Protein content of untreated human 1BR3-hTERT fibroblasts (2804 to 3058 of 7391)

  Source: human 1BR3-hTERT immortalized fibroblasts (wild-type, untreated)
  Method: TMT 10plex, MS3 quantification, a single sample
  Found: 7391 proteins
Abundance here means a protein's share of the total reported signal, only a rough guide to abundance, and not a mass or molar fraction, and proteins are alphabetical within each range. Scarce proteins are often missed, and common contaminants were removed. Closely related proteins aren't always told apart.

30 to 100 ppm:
AAAS (Aladin); ABCB7 (Iron-sulfur clusters transporter ABCB7, mitochondrial); ABHD16A (Phosphatidylserine lipase ABHD16A); ABRAXAS2 (BRISC complex subunit Abraxas 2); ACBD5 (Acyl-CoA-binding domain-containing protein 5); ACY1 (Aminoacylase-1); AK1 (Adenylate kinase isoenzyme 1); AK5 (Adenylate kinase isoenzyme 5); AMPH (Amphiphysin); ANKHD1 (Ankyrin repeat and KH domain-containing protein 1); APLP2 (Amyloid beta precursor like protein 2); APOOL (MICOS complex subunit MIC27).
ARF5 (ADP-ribosylation factor 5); ARHGEF7 (Rho guanine nucleotide exchange factor 7); ARID1B (AT-rich interactive domain-containing protein 1B); ARL3 (ADP-ribosylation factor-like protein 3); ARMCX3 (Armadillo repeat-containing X-linked protein 3); ASCC2 (Activating signal cointegrator 1 complex subunit 2); ATG16L1 (Autophagy-related protein 16-1); ATOX1 (Copper transport protein ATOX1); ATP1B1 (Sodium/potassium-transporting ATPase subunit beta-1); ATP5F1D (ATP synthase F(1) complex subunit delta, mitochondrial); ATP5PF (ATP synthase peripheral stalk subunit F6, mitochondrial); ATP6V1D (V-type proton ATPase subunit D).
ATP6V1F (V-type proton ATPase subunit F); B3GLCT (Beta-1,3-glucosyltransferase); BCAT1 (Branched-chain-amino-acid aminotransferase, cytosolic); BCHE (Cholinesterase); BLVRA (Biliverdin reductase A); BRAT1 (Integrator complex assembly factor BRAT1); BUD31 (Protein BUD31 homolog); C11orf68 (UPF0696 protein C11orf68); CAB39 (Calcium-binding protein 39); CARS2 (Probable cysteine--tRNA ligase, mitochondrial); CBR3 (Carbonyl reductase [NADPH] 3); CC2D1B (Coiled-coil and C2 domain-containing protein 1B).
CCN2 (CCN family member 2); CCNH (Cyclin-H); CEP250 (Centrosome-associated protein CEP250); CEP97 (Centrosomal protein of 97 kDa); CERS2 (Ceramide synthase 2); CHCHD5 (Coiled-coil-helix-coiled-coil-helix domain-containing protein 5); CHD1 (Chromodomain-helicase-DNA-binding protein 1); CHD8 (Chromodomain-helicase-DNA-binding protein 8); CHMP1B (Charged multivesicular body protein 1b); CHMP2A (Charged multivesicular body protein 2a); CHMP5 (Charged multivesicular body protein 5); CHMP7 (Charged multivesicular body protein 7).
CNOT10 (CCR4-NOT transcription complex subunit 10); CNOT2 (CCR4-NOT transcription complex subunit 2); COA6 (Cytochrome c oxidase assembly factor 6 homolog); COG3 (Conserved oligomeric Golgi complex subunit 3); CPNE2 (Copine-2); CRYZL1 (Quinone oxidoreductase-like protein 1); CYP20A1 (Cytochrome P450 20A1); DCTN4 (Dynactin subunit 4); DCUN1D1 (DCN1-like protein 1); DDAH1 (N(G),N(G)-dimethylarginine dimethylaminohydrolase 1); DDB2 (DNA damage-binding protein 2); DDHD2 (Triacylglycerol hydrolase DDHD2).
DDX51 (ATP-dependent RNA helicase DDX51); DFFA (DNA fragmentation factor subunit alpha); DHFR (Dihydrofolate reductase); DMAP1 (DNA methyltransferase 1-associated protein 1); DR1 (Protein Dr1); DYNLRB1 (Dynein light chain roadblock-type 1); ECHDC1 (Ethylmalonyl-CoA decarboxylase); EED (Polycomb protein EED); EEFSEC (Selenocysteine-specific elongation factor); EIF1AD (Probable RNA-binding protein EIF1AD); EMC7 (Endoplasmic reticulum membrane protein complex subunit 7); EPB41 (Protein 4.1).
EPHB2 (Ephrin type-B receptor 2); EPN1 (Epsin-1); EPS8L2 (Epidermal growth factor receptor kinase substrate 8-like protein 2); EXT2 (Exostosin-2); FAM120B (Constitutive coactivator of peroxisome proliferator-activated receptor gamma); FAS (Tumor necrosis factor receptor superfamily member 6); FBLL1 (RNA 2'-O-methyltransferase FBLL1); FCHO2 (F-BAR domain only protein 2); FHIP2A (FHF complex subunit HOOK interacting protein 2A); FHL1 (Four and a half LIM domains protein 1); FTH1 (Ferritin heavy chain); GABPA (GA-binding protein alpha chain).
GCC1 (GRIP and coiled-coil domain-containing protein 1); GCLC (Glutamate--cysteine ligase catalytic subunit); GEMIN4 (Gem-associated protein 4); GGCT (Gamma-glutamylcyclotransferase); GINS4 (DNA replication complex GINS protein SLD5); GLTP (Glycolipid transfer protein); GMPPA (Mannose-1-phosphate guanylyltransferase regulatory subunit alpha); GNA11 (Guanine nucleotide-binding protein subunit alpha-11); GNPNAT1 (Glucosamine 6-phosphate N-acetyltransferase); GPX1 (Glutathione peroxidase 1); GPX4 (Phospholipid hydroperoxide glutathione peroxidase GPX4); GTF3C3 (General transcription factor 3C polypeptide 3).
HADH (Hydroxyacyl-coenzyme A dehydrogenase, mitochondrial); HYPK (Huntingtin-interacting protein K); IKBKB (Inhibitor of nuclear factor kappa-B kinase subunit beta); INTS4 (Integrator complex subunit 4); ITPR2 (Inositol 1,4,5-trisphosphate-gated calcium channel ITPR2); JPT1 (Jupiter microtubule associated homolog 1); KIF1C (Kinesin-like protein KIF1C); KNSTRN (Small kinetochore-associated protein); KPNA3 (Importin subunit alpha-4); KYAT3 (Kynurenine--oxoglutarate transaminase 3); LAMTOR1 (Ragulator complex protein LAMTOR1); LIPA (Lysosomal acid lipase/cholesteryl ester hydrolase).
LPCAT2 (Lysophosphatidylcholine acyltransferase 2); LRSAM1 (E3 ubiquitin-protein ligase LRSAM1); MALT1 (Mucosa-associated lymphoid tissue lymphoma translocation protein 1); MAP3K4 (Mitogen-activated protein kinase kinase kinase 4); MAPRE2 (Microtubule-associated protein RP/EB family member 2); MED29 (Mediator of RNA polymerase II transcription subunit 29); METTL14 (N(6)-adenosine-methyltransferase non-catalytic subunit METTL14); MGLL (Monoglyceride lipase); MRPL20 (Large ribosomal subunit protein bL20m); MRPL44 (Large ribosomal subunit protein mL44); MRPL46 (Large ribosomal subunit protein mL46); MRPL50 (Large ribosomal subunit protein mL50).
MRPS17 (Small ribosomal subunit protein uS17m); MRPS6 (Small ribosomal subunit protein bS6m); MSH3 (DNA mismatch repair protein Msh3); MTIF2 (Translation initiation factor IF-2, mitochondrial); MYL6B (Myosin light chain 6B); MYO10 (Unconventional myosin-X); MYO9A (Unconventional myosin-IXa); NADK2 (NAD kinase 2, mitochondrial); NCAPD3 (Condensin-2 complex subunit D3); NCK1 (SH2/SH3 adapter protein NCK1); NCOR1 (Nuclear receptor corepressor 1); NDUFAF2 (NADH dehydrogenase [ubiquinone] 1 alpha subcomplex assembly factor 2).
NDUFS4 (NADH dehydrogenase [ubiquinone] iron-sulfur protein 4, mitochondrial); NDUFS6 (NADH dehydrogenase [ubiquinone] iron-sulfur protein 6, mitochondrial); NDUFS8 (NADH dehydrogenase [ubiquinone] iron-sulfur protein 8, mitochondrial); NEDD4L (E3 ubiquitin-protein ligase NEDD4-like); NELFA (Negative elongation factor A); NIPSNAP2 (Protein NipSnap homolog 2); NKTR (NK-tumor recognition protein); NLRP1 (NACHT, LRR and PYD domains-containing protein 1); NMD3 (60S ribosomal export protein NMD3); NOM1 (Nucleolar MIF4G domain-containing protein 1); NUB1 (NEDD8 ultimate buster 1); OCIAD1 (OCIA domain-containing protein 1).
OSBPL9 (Oxysterol-binding protein-related protein 9); OTUB1 (Ubiquitin thioesterase OTUB1); OTUD7B (OTU domain-containing protein 7B); PAM (Peptidyl-glycine alpha-amidating monooxygenase); PARVA (Alpha-parvin); PAXBP1 (PAX3- and PAX7-binding protein 1); PCF11 (Pre-mRNA cleavage complex 2 protein Pcf11); PCID2 (PCI domain-containing protein 2); PDIA5 (Protein disulfide-isomerase A5); PDP1 ([Pyruvate dehydrogenase [acetyl-transferring]]-phosphatase 1, mitochondrial); PEX11B (Peroxisomal membrane protein 11B); PFN2 (Profilin-2).
PGRMC2 (Membrane-associated progesterone receptor component 2); PIK3C2A (Phosphatidylinositol 4-phosphate 3-kinase C2 domain-containing subunit alpha); PIP4K2C (Phosphatidylinositol 5-phosphate 4-kinase type-2 gamma); POLD2 (DNA polymerase delta subunit 2); POLD3 (DNA polymerase delta subunit 3); PPM1F (Protein phosphatase 1F); PPP1R2 (Protein phosphatase inhibitor 2); PPP2R1B (Serine/threonine-protein phosphatase 2A 65 kDa regulatory subunit A beta isoform); PPP2R3A (Serine/threonine-protein phosphatase 2A regulatory subunit B'' subunit alpha); PPP4R3A (Serine/threonine-protein phosphatase 4 regulatory subunit 3A); PREPL (Prolyl endopeptidase-like); PRKAB1 (5'-AMP-activated protein kinase subunit beta-1).
PRKACA (cAMP-dependent protein kinase catalytic subunit alpha); PRPF38B (Pre-mRNA-splicing factor 38B); PRPS2 (Ribose-phosphate pyrophosphokinase 2); PSMF1 (Proteasome inhibitor PI31 subunit); PUM2 (Pumilio homolog 2); PYM1 (Partner of Y14 and mago); QSOX1 (Sulfhydryl oxidase 1); RAB34 (Ras-related protein Rab-34); RAB5A (Ras-related protein Rab-5A); RAB9A (Ras-related protein Rab-9A); RALBP1 (RalA-binding protein 1); RB1CC1 (RB1-inducible coiled-coil protein 1).
RCL1 (RNA 3'-terminal phosphate cyclase-like protein); RDH14 (Retinol dehydrogenase 14); REXO4 (RNA exonuclease 4); RHBDF1 (Inactive rhomboid protein 1); RHEB (GTP-binding protein Rheb); RNASEH2B (Ribonuclease H2 subunit B); RNASEL (2-5A-dependent ribonuclease); RNF214 (RING finger protein 214); RNF25 (E3 ubiquitin-protein ligase RNF25); RPS27 (Small ribosomal subunit protein eS27); RPS28 (Small ribosomal subunit protein eS28); S100A4 (Protein S100-A4).
SAR1A (Small COPII coat GTPase SAR1A); SCAF4 (SR-related and CTD-associated factor 4); SCAMP4 (Secretory carrier-associated membrane protein 4); SELENOO (Protein adenylyltransferase SelO, mitochondrial); SENP3 (Sentrin-specific protease 3); SETD7 (Histone-lysine N-methyltransferase SETD7); SH3GLB1 (Endophilin-B1); SLC29A1 (Equilibrative nucleoside transporter 1); SMG8 (Nonsense-mediated mRNA decay factor SMG8); SNRPD1 (Small nuclear ribonucleoprotein Sm D1); SNX12 (Sorting nexin-12); SNX17 (Sorting nexin-17).
SPAG7 (Sperm-associated antigen 7); SRI (Sorcin); SRPK1 (SRSF protein kinase 1); STAT2 (Signal transducer and activator of transcription 2); STAT5B (Signal transducer and activator of transcription 5B); STIM1 (Stromal interaction molecule 1); STING1 (Stimulator of interferon genes protein); STRIP1 (Striatin-interacting protein 1); STX5 (Syntaxin-5); SYNJ1 (Synaptojanin-1); TAF7 (Transcription initiation factor TFIID subunit 7); TAOK3 (Serine/threonine-protein kinase TAO3).
TAP1 (Antigen peptide transporter 1); TASOR (Protein TASOR); TATDN1 (Deoxyribonuclease TATDN1); TBC1D13 (TBC1 domain family member 13); TBC1D9B (TBC1 domain family member 9B); TERF2IP (Telomeric repeat-binding factor 2-interacting protein 1); TFIP11 (Tuftelin-interacting protein 11); THOC3 (THO complex subunit 3); THUMPD3 (tRNA (guanine(6)-N(2))-methyltransferase THUMP3); TIA1 (Cytotoxic granule associated RNA binding protein TIA1); TIMM13 (Mitochondrial import inner membrane translocase subunit Tim13); TP53I3 (Quinone oxidoreductase PIG3).
TTC27 (Tetratricopeptide repeat protein 27); TUBA1C (Tubulin alpha-1C chain); TUT1 (Speckle targeted PIP5K1A-regulated poly(A) polymerase); TXLNG (Gamma-taxilin); UBE2C (Ubiquitin-conjugating enzyme E2 C); UBE2K (Ubiquitin-conjugating enzyme E2 K); UBXN4 (UBX domain-containing protein 4); UCK2 (Uridine-cytidine kinase 2); UFC1 (Ubiquitin-fold modifier-conjugating enzyme 1); UFSP2 (Ufm1-specific protease 2); UQCC2 (Ubiquinol-cytochrome c reductase complex assembly factor 2); UQCRFS1 (Cytochrome b-c1 complex subunit Rieske, mitochondrial).
UROD (Uroporphyrinogen decarboxylase); USE1 (Vesicle transport protein USE1); VPS26B (Vacuolar protein sorting-associated protein 26B); VPS28 (Vacuolar protein sorting-associated protein 28 homolog); VPS33B (Vacuolar protein sorting-associated protein 33B); VPS39 (Vam6/Vps39-like protein); XPNPEP3 (Xaa-Pro aminopeptidase 3); XPO6 (Exportin-6); ZDHHC5 (Palmitoyltransferase ZDHHC5); ZEB1 (Zinc finger E-box-binding homeobox 1); ZGPAT (Zinc finger CCCH-type with G patch domain-containing protein); ZMAT2 (Zinc finger matrin-type protein 2).
ZNF609 (Zinc finger protein 609); ZNF830 (Zinc finger protein 830); ZZEF1 (Zinc finger ZZ-type and EF-hand domain-containing protein 1).